Title: glxR (2-hydroxy-3-oxopropionate reductase) in Escherichia coli

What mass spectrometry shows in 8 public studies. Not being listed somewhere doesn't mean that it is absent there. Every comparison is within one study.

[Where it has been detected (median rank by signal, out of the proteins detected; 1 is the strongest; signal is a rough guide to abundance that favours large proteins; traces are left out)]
cultured cells | #1400 of 2300 (4 studies, 340 to 1700)

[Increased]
biofilms of Escherichia coli variant TMN_2 derived from strain Ec723; TMN vs water control: 3.7× (n=4)
Escherichia coli W3110 Δrha cells carrying a rhamnose-inducible expression vector, grown in LB; periplasmic hGH production (Hbp signal peptide) vs empty vector: quantified only in Hbp-hGH (n=3)

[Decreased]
Escherichia coli K-12 MG1655 cells grown in MOPS glucose minimal medium; fur deletion vs wild type, anaerobic growth: 32× (n=3)
Escherichia coli BW25113 cells grown in Mueller Hinton broth, exponential phase; tolC ybjP double deletion vs wild type, exponential phase: quantified only in WT exponential (n=3)
Escherichia coli K-12 MG1655 cells in late stationary phase LB culture; tsp deletion vs wild type: 2.5× (n=3)